**Cricetulus griseus Mapre1, Microtubule-associated protein RP/EB family member 1**

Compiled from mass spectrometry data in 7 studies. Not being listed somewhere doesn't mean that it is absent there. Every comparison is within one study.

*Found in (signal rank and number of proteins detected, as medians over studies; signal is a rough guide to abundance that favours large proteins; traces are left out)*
  CHO-K1 cells [rank 260 of 3000 (5 studies, 87 to 630)]
  CHO cells [rank 200 of 1100 (1 study)]
  CHO-K1GS cells [rank 1100 of 4700 (1 study)]

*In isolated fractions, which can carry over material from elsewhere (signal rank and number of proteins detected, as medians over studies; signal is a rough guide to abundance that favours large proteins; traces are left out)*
  CHO-K1 cells, microvesicles [rank 46 of 300 (1 study)]
  CHO cells, culture medium [rank 310 of 1400 (1 study)]

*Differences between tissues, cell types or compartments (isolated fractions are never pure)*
  small extracellular vesicles vs microvesicles, logarithmic phase, in Cricetulus griseus CHO-K1 cells: 3.5× lower (n=2)
  small extracellular vesicles vs soluble host cell protein, late death phase, in Cricetulus griseus CHO-K1 cells: 10× lower (n=2)